SEPTIN11 Septin-11, Bos taurus [A2VE99]

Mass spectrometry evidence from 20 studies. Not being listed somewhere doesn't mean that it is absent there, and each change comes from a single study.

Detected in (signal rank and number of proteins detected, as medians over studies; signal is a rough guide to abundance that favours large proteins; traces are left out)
cerebral cortex; #110 of 1200 (1 study)
arcuate nucleus; #330 of 4300 (1 study)
submandibular gland; #410 of 3100 (1 study)
anterior pituitary; #530 of 3800 (1 study)
blastocyst; #420 of 2200 (2 studies, 330 to 500)
rumen epithelium; #700 of 3000 (1 study)
oocytes; #370 of 840 (1 study)
myoblasts; #1100 of 4800 (1 study)
kidney; #1200 of 5200 (1 study)
corpus luteum; #720 of 1700 (1 study)
testis; #1200 of 4400 (1 study)
MDBK cells; #1000 of 3100 (1 study)
MDBK cells (Bos taurus with Caprine alphaherpesvirus 1); #1100 of 3100 (1 study)
granulosa cells; #1300 of 4100 (1 study)
8-12 cell embryo; #800 of 1600 (1 study)
embryo; #960 of 1700 (1 study)
4-6 cell embryo; #950 of 1600 (1 study)
milk somatic cells; #950 of 1500 (1 study)
endometrial epithelial cells; #1200 of 1700 (1 study)

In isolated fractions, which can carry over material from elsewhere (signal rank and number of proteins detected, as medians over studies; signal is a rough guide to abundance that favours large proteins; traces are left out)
endometrium, decellularized extracellular matrix; #46 of 1900 (1 study)
ovarian cortex, decellularized extracellular matrix; #53 of 1900 (1 study)
oviduct, decellularized extracellular matrix; #68 of 2500 (1 study)
ovarian medulla, decellularized extracellular matrix; #85 of 2200 (1 study)
rod outer segments, membranes; #520 of 2900 (1 study)
uterine fluid, extracellular vesicles; #630 of 2100 (1 study)

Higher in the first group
primary bovine myoblast lines derived from skeletal muscle and expanded in culture | conventional differentiation medium vs undifferentiated myoblasts in myoblast medium | 1.7x (n=2)

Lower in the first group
corpus luteum of German Fleckvieh dairy cows | pregnancy month >7 vs month 1-2 | 2.4x (n=8)

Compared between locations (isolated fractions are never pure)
Bos taurus decellularized extracellular matrix | ovarian cortex vs ovarian medulla | 1.8x higher (n=10)